== scp-1 (SREBP Cleavage activating Protein (SCAP) homolog), Caenorhabditis elegans ==

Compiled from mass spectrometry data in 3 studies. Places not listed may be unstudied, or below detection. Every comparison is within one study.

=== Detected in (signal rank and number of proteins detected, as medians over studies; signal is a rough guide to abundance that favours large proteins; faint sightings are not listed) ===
young adult — no. 3700 of 5400 (1 study)

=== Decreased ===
UV-B (60 mJ/cm2, 6 h) vs mock treatment — whole L1 larvae of Caenorhabditis elegans (wild type N2) — 2.2x (n=5)

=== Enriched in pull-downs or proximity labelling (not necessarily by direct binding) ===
SUTU-7::TurboID pull-down vs SEC-61.B TurboID control — streptavidin pull-downs of biotinylated proteins from whole L4/young adult Caenorhabditis elegans MP3 strain — 3.6x (n=3)
SUTU-7::TurboID pull-down in maco-1 mutant vs SEC-61.B TurboID control — streptavidin pull-downs of biotinylated proteins from whole L4/young adult Caenorhabditis elegans MP3 strain — 4.1x (n=3)